Title: DOT1L, Histone-lysine N-methyltransferase, H3 lysine-79 specific in Homo sapiens [Q8TEK3]

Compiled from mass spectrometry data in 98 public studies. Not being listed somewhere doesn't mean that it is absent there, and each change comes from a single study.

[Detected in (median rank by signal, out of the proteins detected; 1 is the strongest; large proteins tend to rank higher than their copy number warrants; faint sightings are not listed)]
- blastocyst  no. 1200 of 5800 (1 study)
- D283 Med cells  no. 2200 of 9600 (1 study)
- JJN-3 cells  no. 2200 of 8400 (1 study)
- THP-1 macrophages (Homo sapiens with Vaccinia virus)  no. 2600 of 7200 (1 study)
- skeletal muscle fibers  no. 1900 of 3200 (1 study)
- NCI-H929 cells  no. 3100 of 8500 (1 study)
- NALM-6 cells  no. 3400 of 8100 (1 study)
- HaCaT cells  no. 3100 of 6600 (1 study)
- KBM-7 cells  no. 3400 of 7500 (1 study)
- HEK293T cells  no. 3600 of 8600 (4 studies, 2600 to 6500)
- LP-1 cells  no. 3500 of 8100 (1 study)
- germinal vesicle oocytes  no. 3100 of 6000 (1 study)
- 2-cell embryo  no. 3200 of 6100 (1 study)
- HaCaT cells (Homo sapiens with Human alphaherpesvirus 1)  no. 3300 of 6600 (1 study)
- OPM-2 cells  no. 3700 of 8100 (1 study)
- cancer cell lines  no. 3600 of 7300 (1 study)
- MM.1S cells  no. 3800 of 8300 (1 study)
- induced pluripotent stem cells  no. 4000 of 8800 (2 studies, 1800 to 6200)
- U2OS cells  no. 3900 of 8000 (1 study)
- K562 cells  no. 3800 of 7100 (5 studies, 3600 to 4600)
- Flp-In T-REx 293 cells  no. 4100 of 8300 (1 study)
- RC-K8 cells  no. 4200 of 7800 (1 study)
- Jurkat cells  no. 4200 of 7700 (1 study)
- SEM cells  no. 4400 of 8100 (1 study)
- 22Rv1 cells  no. 4300 of 7300 (1 study)
- BT-20 cells  no. 4500 of 8100 (1 study)
- T-ALL cells  no. 4300 of 7500 (1 study)
- MDA-MB-468 cells  no. 5200 of 11000 (1 study)
- MDA-MB-231 cells  no. 4000 of 6400 (3 studies, 2400 to 6200)
- CD4+ T cells  no. 4600 of 7700 (1 study)
- TT cells  no. 4800 of 8100 (1 study)
- Ramos cells  no. 4500 of 6800 (1 study)
- HCT116 cells  no. 5700 of 11000 (1 study)
- K029A cells  no. 4400 of 6600 (1 study)
- RKO cells  no. 4700 of 7300 (1 study)
- Mast97 cells  no. 5200 of 8700 (1 study)
- HEK293 cells  no. 5200 of 8700 (5 studies, 5000 to 5400)
- COR-L24 cells  no. 5200 of 8500 (1 study)
- KCNR cells  no. 5300 of 8700 (1 study)
- MD55A3 cells  no. 5000 of 7700 (1 study)
- 1321N1 cells  no. 6000 of 11000 (1 study)
- MAST109 cells  no. 5400 of 8700 (1 study)
- U937 cells  no. 5000 of 7300 (1 study)
- embryoid bodies  no. 5900 of 9500 (1 study)
- SH-SY5Y cells  no. 5900 of 9400 (3 studies, 4600 to 6300)
- PSN1 cells  no. 5800 of 8900 (1 study)
- lymphoma cell lines  no. 5900 of 9100 (1 study)
- iPSC-derived cardiomyocytes  no. 6500 of 11000 (1 study)
- HepG2 cells  no. 5600 of 8200 (1 study)
- Merkel cell carcinoma xenograft tumor (Homo sapiens with Mus musculus)  no. 6500 of 11000 (1 study)
- Huh7 cells  no. 6600 of 11000 (1 study)
- LS180 cells  no. 6700 of 11000 (1 study)
- prostate cancer cells  no. 6600 of 9600 (1 study)
- SK-MEL-28 cells  no. 7300 of 11000 (1 study)

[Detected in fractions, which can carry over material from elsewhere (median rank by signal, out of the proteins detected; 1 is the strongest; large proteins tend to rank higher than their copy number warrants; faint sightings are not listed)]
- T47D cells, mitochondria  no. 300 of 2100 (1 study)
- MDA-MB-231 cells, mitochondria  no. 420 of 2100 (1 study)
- HEK293 cells, chromatin  no. 1300 of 4500 (1 study)

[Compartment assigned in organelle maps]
- nucleus  NCI-H1568 cells, NCI-H2009 cells, NCI-H727 cells, HEK293 cells
- nucleus, including nucleolus  HCC827 cells, NCI-H322 cells

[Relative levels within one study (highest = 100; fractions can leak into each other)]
- autonomic ganglia cancer cell lines 100, bone cancer cell lines 87, haematopoietic and lymphoid cancer cell lines 83, endometrium cancer cell lines 79, down to thyroid cancer cells 28
- CAL-51 cells 100, BT-20 cells 86, HCC38 cells 74, SUM149PT cells 67, down to HCC1419 cells 55
- fractions of neural stem cells: nucleus 100, whole 41, cytosol 29
- T47D cells mitochondria 100, MDA-MB-231 cells mitochondria 61, MCF-12F cells mitochondria 10

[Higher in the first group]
- primary B cells isolated from human peripheral blood and cultured | EBV infection (2 days) vs uninfected | 3.2x (n=3)
- primary B cells isolated from human peripheral blood and cultured | EBV infection (4 days) vs uninfected | 3.3x (n=3)
- primary B cells isolated from human peripheral blood and cultured | EBV infection (7 days) vs uninfected | 3.4x (n=3)
- primary B cells isolated from human peripheral blood and cultured | EBV infection (14 days) vs uninfected | 2.7x (n=3)
- human HFFF-TERT fibroblasts | MG132 (from 2 h after infection) vs no MG132, in vaccinia virus infection at 12 h | 1.8x (n=3)
- human KOLF2.1J iPSCs differentiated into neurons in culture | day 7 of neuronal differentiation vs undifferentiated iPSCs | 2x (n=5)
- human KOLF2.1J iPSCs differentiated into neurons in culture | day 10 of neuronal differentiation vs undifferentiated iPSCs | 3.8x (n=5)
- human KOLF2.1J iPSCs differentiated into neurons in culture | day 14 of neuronal differentiation vs undifferentiated iPSCs | 5.7x (n=5)
- human KOLF2.1J iPSCs differentiated into neurons in culture | day 21 of neuronal differentiation vs undifferentiated iPSCs | 6.1x (n=5)
- human KOLF2.1J iPSCs differentiated into neurons in culture | day 28 of neuronal differentiation vs undifferentiated iPSCs | 7.6x (n=5)
- early-stage non-small cell lung cancer tumours | large cell carcinoma vs adenocarcinoma | 1.3x (n=22)
- early-stage non-small cell lung cancer tumours | large cell neuroendocrine carcinoma vs adenocarcinoma | 1.9x (n=10)
- IL-2 expanded human MAIT cells isolated from blood and cultured | stimulation (anti-CD3/CD28, IL-12, IL-18, 18 h) vs IL-2 only | 1.5x (n=4)
- human OCI-Ly18 diffuse large B cell lymphoma cells | EZH2 inhibitor vs DMSO | 1.5x (n=4)

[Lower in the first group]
- human Calu-3 cells | SARS-CoV-2 infection (24 h) vs mock | 1.5x (n=3)
- cultured human cells | covalent PIN1 inhibitor CL41 vs DMSO | 1.5x (n=2)
- proliferative early-passage human IMR90 lung fibroblasts | DMAG-17 (3 days) vs untreated | quantified only in untreated (n=3)
- proliferative early-passage human IMR90 lung fibroblasts | serum starvation (0.01% FBS, 1 day) vs complete medium | quantified only in untreated (n=3)
- H9 human embryonic stem cells differentiating into induced neurons by NGN2 induction | day 1 vs day 0 of neuronal differentiation | 1.3x (n=2)
- H9 human embryonic stem cells differentiating into induced neurons by NGN2 induction | day 2 vs day 0 of neuronal differentiation | 1.5x (n=2)
- H9 human embryonic stem cells differentiating into induced neurons by NGN2 induction | day 4 vs day 0 of neuronal differentiation | 1.4x (n=2)
- H9 human embryonic stem cells differentiating into induced neurons by NGN2 induction | day 8 vs day 0 of neuronal differentiation | 1.7x (n=2); this study has 2 more such comparisons
- human NCI-H1944 lung adenocarcinoma cells | IFN-γ (48 h) vs no IFN-γ, both with PTP4A1 siRNA | 1.3x (n=3)
- human OMM2.5 uveal melanoma cells expressing Cas9 with a doxycycline-inducible CDS2 sgRNA | doxycycline-induced CDS2 knockout vs DMSO vehicle | 1.6x (n=3)
- human OV231 ovarian cancer cells | wheldone (1 µM, 24 h) vs DMSO | 1.6x (n=3)
- human ReNcell neural stem cells differentiated into neurons | day 3 vs day 0 of neuronal induction, 2D culture | 2.4x (n=2)
- human ReNcell neural stem cells differentiated into neurons | day 8 vs day 0 of neuronal induction, 2D culture | 2.5x (n=2)
- human ReNcell neural stem cells differentiated into neurons | day 18 vs day 0 of neuronal induction, 2D culture | 2.3x (n=2)
- human ReNcell neural stem cells differentiated into neurons | day 3 vs day 0 of neuronal induction, 3D culture | 2.1x (n=2); this study has 2 more such comparisons
- human SH-SY5Y neuroblastoma cells | differentiation for 10 days vs undifferentiated, wild type | quantified only in WT undifferentiated (n=3)
- PMA-differentiated human THP-1 macrophages | MVA infection (4 h) vs mock-infected (4 h) | 2.2x (n=2)
- PMA-differentiated human THP-1 macrophages | MVA infection (12 h) vs mock-infected (12 h) | 3.7x (n=2)
- PMA-differentiated human THP-1 macrophages | MVA infection with cytosine arabinoside (12 h) vs mock-infected (12 h) | 3.7x (n=2)
- PMA-differentiated human THP-1 macrophages | heat-inactivated MVA (12 h) vs mock-infected (12 h) | 1.4x (n=2)
- human U251 glioblastoma cells under continuous temozolomide treatment | temozolomide for 6 days vs untreated | quantified only in Day 0 (n=5)
- chromatin fraction of human U2OS cells | H2O2 (20 min) vs untreated | 3.5x (n=4)

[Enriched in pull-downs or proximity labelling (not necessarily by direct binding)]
- streptavidin pull-downs of BioID-labelled proteins from human Flp-In T-REx 293 cells | PIH1D1 BioID vs EGFP BioID, with FBS | quantified only in PIH1D1 FBS (n=3)
- streptavidin pull-downs of BioID-labelled proteins from human Flp-In T-REx 293 cells | PIH1D1 BioID vs EGFP BioID, starvation | quantified only in PIH1D1 starved (n=3)
- streptavidin BioID pull-downs from human HEK293 T-REx Flp-In cells | BirA*-CAPAM pull-down vs BirA* alone | 2.3x (n=3)
- streptavidin BioID pull-downs from human HEK293 T-REx Flp-In cells | BirA*-CAPAM pull-down vs NLS-BirA* | 3.1x (n=3)
- streptavidin pull-downs of biotinylated proteins from human HEK293T cells | C-terminal BirA-PAX3-FOXO1 proximity labelling vs BirA alone | quantified only in C-BirA PAX3-FOXO1 (n=4)
- streptavidin pull-downs of biotinylated proteins from human HEK293T cells expressing miniTurbo fusions | MAFG miniTurbo pull-down (DMSO) vs NLS-miniTurbo control | quantified only in MAFG DMSO (n=2)
- neutravidin pull-downs of biotinylated proteins from human NB4 cells expressing BirA ligase | C/EBPα p42-BirA vs BirA alone | 3x (n=8)
- neutravidin pull-downs of biotinylated proteins from human NB4 cells expressing BirA ligase | C/EBPα p30-BirA vs BirA alone | 2.8x (n=4)
- streptavidin pull-downs from human U2OS cells expressing myc-BirA* constructs | myc-BirA*-TLE1 proximity labelling vs myc-BirA* alone | quantified only in TLE1 bait (n=2)
- streptavidin pull-downs from human U2OS cells expressing myc-BirA* constructs | myc-BirA*-TLE3 proximity labelling vs myc-BirA* alone | quantified only in TLE3 bait (n=2)
- streptavidin pull-downs from human U2OS Flp-In T-REx cells expressing TurboID fusions, induced with tetracycline for 24 h | TurboID-Δ133p53β pull-down vs TurboID alone | 2x (n=3)

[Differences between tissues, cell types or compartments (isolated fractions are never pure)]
- human neural stem cells | nucleus vs whole cell input | 2.3x higher (n=4)
- human neural stem cells | nucleus vs cytosol | 3.1x higher (n=4)

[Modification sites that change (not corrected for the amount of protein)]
- K1240 acetylation (Q8TEK3): human HAP1 cells | HDAC3 knockout with catalytically inactive HDAC3 vs wild type | 1.8x higher (n=3)
- K1409 acetylation (Q8TEK3): human HAP1 cells | HDAC3 knockout with catalytically inactive HDAC3 vs wild type | 1.4x higher (n=3)
- S1001 phosphorylation (Q8TEK3): human OVCAR5 ovarian cancer cells | cisplatin for 24 h vs untreated, V5 control cells | 2x higher (n=4)
- S1007 phosphorylation (Q8TEK3): human DLD-1 cells | 10% serum (10 min) vs untreated | 33x lower (n=4)
- S1030 and/or S1035 phosphorylation (Q8TEK3): human OVCAR5 ovarian cancer cells | cisplatin for 24 h vs untreated, V5 control cells | quantified only in V5 cisplatin 24h (n=4)
- S1104 phosphorylation (Q8TEK3): human HCT116 cells | Salmonella infection (30 min) vs uninfected | 1.7x lower (n=3)
- S1104 phosphorylation (Q8TEK3): human OVCAR5 ovarian cancer cells | cisplatin for 24 h vs untreated, V5-CT45 cells | 3.3x lower (n=4)
- S1104 phosphorylation (Q8TEK3): human retinal pigment epithelial cells | okadaic acid vs untreated | 1.5x lower (n=3)
- S1104 phosphorylation (Q8TEK3): human RPE1 epithelial cells | DYRK1B-SFB overexpression (doxycycline, 36 h) vs DYRK1B control line | 1.9x lower (n=2)
- S1104 phosphorylation (Q8TEK3): human SW-480 colorectal adenocarcinoma cells | LB-100 (4 µM, 12 h) vs untreated | 1.9x lower (n=4)
- S1152 phosphorylation (Q8TEK3): human PANC-1 pancreatic carcinoma cells | vvDD-IL2 vaccinia virus infection vs mock | 1.9x lower (n=4)
- S1153 phosphorylation (Q8TEK3): human cardiac myocytes (HCM) in culture | 10% serum (10 min) vs untreated | 15x lower (n=4)
- S1153 phosphorylation (Q8TEK3): human MCF7 breast cancer cells | long-term estrogen-deprived (LTED) vs parental, both serum-starved and unstimulated | 6.4x lower (n=3)
- S1213 phosphorylation (Q8TEK3): human NCI-H358 lung cancer cells | MRTX1257 (24 h) vs DMSO | 1.5x lower (n=4)
- S1213 phosphorylation (Q8TEK3): human OVCAR5 ovarian cancer cells | cisplatin for 24 h vs untreated, V5-CT45 cells | quantified only in CT45 untreated (n=4)
- S1243 phosphorylation (Q8TEK3): human BL-2 Burkitt lymphoma cells | 30 min anti-IgM stimulation vs unstimulated, both with DMSO solvent | 1.5x higher (n=2)
- S1246 phosphorylation (Q8TEK3): human BL-2 Burkitt lymphoma cells | 30 min anti-IgM stimulation vs unstimulated, both with DMSO solvent | 2.2x higher (n=2)
- S1246 phosphorylation (Q8TEK3): human MIA PaCa-2 pancreatic cancer cells | MRTX1257 (24 h) vs DMSO | 1.4x lower (n=4)
- S1349 phosphorylation (Q8TEK3): human HCT116 cells | Salmonella infection (30 min) vs uninfected | 2.1x higher (n=3)
- S1349 phosphorylation (Q8TEK3): human HCT116 cells | Salmonella infection for 2 h vs 30 min | 1.8x lower (n=3)
- S1349 phosphorylation (Q8TEK3): human ML-1 cells | 10% serum (10 min) vs untreated | 5.8x higher (n=4)
- S297 phosphorylation (Q8TEK3): human pancreatic ductal adenocarcinoma cells | copanlisib plus subasumstat (24 h) vs vehicle control (24 h) | 2.1x lower (n=3)
- S297 phosphorylation (Q8TEK3): human SW-480 colorectal adenocarcinoma cells | LB-100 (4 µM, 12 h) vs untreated | 1.8x lower (n=4)
- S374 phosphorylation (Q8TEK3): FACS-sorted erythroid cells from in vitro differentiation of human CD34+ hematopoietic stem and progenitor cells | orthochromatic stage vs polychromatophilic stage | 2.7x lower (n=4)
- S374 phosphorylation (Q8TEK3): human OVCAR5 ovarian cancer cells | cisplatin for 24 h vs untreated, V5-CT45 cells | 1.5x lower (n=4)
- S374 phosphorylation (Q8TEK3): human SW-480 colorectal adenocarcinoma cells | LB-100 (4 µM, 12 h) vs untreated | 1.7x lower (n=4)
- S448 phosphorylation (Q8TEK3): human SW-480 colorectal adenocarcinoma cells | LB-100 (4 µM, 12 h) vs untreated | 1.6x lower (n=4)
- S471 phosphorylation (Q8TEK3): human RPE-1 retinal pigment epithelial cells | DYRK1A(WT)-SFB overexpression vs parental | 2.8x higher (n=4)
- S471 phosphorylation (Q8TEK3): human RPE-1 retinal pigment epithelial cells | kinase-dead DYRK1A(K188R)-SFB vs wild-type DYRK1A-SFB overexpression | 3.8x lower (n=4)
- S775 phosphorylation (Q8TEK3): human BL-2 Burkitt lymphoma cells | 30 min anti-IgM stimulation vs unstimulated, both with DMSO solvent | 1.3x lower (n=2)
- S775 phosphorylation (Q8TEK3): human NCI-H358 lung cancer cells | MRTX1257 (24 h) vs DMSO | 2.5x lower (n=4)
- S775 phosphorylation (Q8TEK3): human MIA PaCa-2 pancreatic cancer cells | MRTX1257 (24 h) vs DMSO | 2x lower (n=4)
- S775 phosphorylation (Q8TEK3): human PANC-1 pancreatic carcinoma cells | vvDD-IL2 vaccinia virus infection vs mock | 1.5x lower (n=4)
- S775 phosphorylation (Q8TEK3): human pancreatic ductal adenocarcinoma cells | copanlisib (24 h) vs vehicle control (24 h) | 1.9x lower (n=3)
- S775 phosphorylation (Q8TEK3): human pancreatic ductal adenocarcinoma cells | copanlisib plus subasumstat (24 h) vs vehicle control (24 h) | 1.9x lower (n=3)
- S775 phosphorylation (Q8TEK3): human RPE1 epithelial cells | DYRK1B-SFB overexpression (doxycycline, 36 h) vs DYRK1B control line | 1.6x lower (n=2)
- S786 phosphorylation (Q8TEK3): human BT-474 cells | 10% serum (10 min) vs untreated | 1.7x higher (n=4)
- S786 phosphorylation (Q8TEK3): human cardiac myocytes (HCM) in culture | 10% serum (10 min) vs untreated | 1.7x higher (n=4)
- S786 phosphorylation (Q8TEK3): human DLD-1 cells | 10% serum (10 min) vs untreated | 1.7x higher (n=4)
- S786 phosphorylation (Q8TEK3): human HaCaT cells | 10% serum (10 min) vs untreated | 2x higher (n=4)
- S786 phosphorylation (Q8TEK3): human WM239a melanoma cells stably expressing BRAF V600E | trametinib (1 µM, 2 h) vs DMSO | 45x lower (n=4)
- S826 phosphorylation (Q8TEK3): human OVCAR5 ovarian cancer cells | cisplatin for 24 h vs untreated, V5-CT45 cells | 1.8x higher (n=4)
- S826 phosphorylation (Q8TEK3): human RPE1 epithelial cells | DYRK1B-SFB overexpression (doxycycline, 36 h) vs DYRK1B control line | 1.8x lower (n=2)
- S834 phosphorylation (Q8TEK3): human 5637 bladder cancer cells | hypoxia and glucose deprivation vs normoxia and glucose-replete | 2.7x lower (n=3)
- S834 phosphorylation (Q8TEK3): human HCT116 cells | Salmonella infection (30 min) vs uninfected | 2.6x lower (n=3)
- S834 phosphorylation (Q8TEK3): human HCT116 cells | Salmonella infection (2 h) vs uninfected | 2.5x lower (n=3)
- S834 phosphorylation (Q8TEK3): human SW-480 colorectal adenocarcinoma cells | LB-100 (4 µM, 12 h) vs untreated | 1.6x lower (n=4)
- S899 and/or S902 phosphorylation (Q8TEK3): human RPE-1 retinal pigment epithelial cells | DYRK1A(WT)-SFB overexpression vs parental | 1.4x higher (n=4)
- S899 and/or S902 phosphorylation (Q8TEK3): human RPE-1 retinal pigment epithelial cells | kinase-dead DYRK1A(K188R)-SFB vs wild-type DYRK1A-SFB overexpression | 1.6x lower (n=4)
- S902 phosphorylation (Q8TEK3): human RPE1 epithelial cells | DYRK1B-SFB overexpression (doxycycline, 36 h) vs DYRK1B control line | 2.1x higher (n=2)
- S902 phosphorylation (Q8TEK3): human SW-480 colorectal adenocarcinoma cells | LB-100 (4 µM, 12 h) vs untreated | 1.9x lower (n=4)
- T355 phosphorylation (Q8TEK3): human BL-2 Burkitt lymphoma cells | 30 min anti-IgM stimulation vs unstimulated, both with DMSO solvent | 1.8x lower (n=2)
- T355 phosphorylation (Q8TEK3): human PANC-1 pancreatic carcinoma cells | vvDD-IL2 vaccinia virus infection vs mock | 1.6x lower (n=4)
- T355 phosphorylation (Q8TEK3): human pancreatic ductal adenocarcinoma cells | copanlisib plus subasumstat (24 h) vs vehicle control (24 h) | 2.4x lower (n=3)
- T355 phosphorylation (Q8TEK3): human pluripotent stem cells differentiating into cerebral organoids | 8 days vs 0 min of differentiation | 1.7x lower (n=4)
- T480 phosphorylation (Q8TEK3): human DLD-1 cells | 10% serum (10 min) vs untreated | 1.7x lower (n=4)
- T900 phosphorylation (Q8TEK3): human DLD-1 cells | 10% serum (10 min) vs untreated | 2.3x lower (n=4)
- T900 phosphorylation (Q8TEK3): human RPE1 epithelial cells | DYRK1B-SFB overexpression (doxycycline, 36 h) vs DYRK1B control line | 2.1x higher (n=2)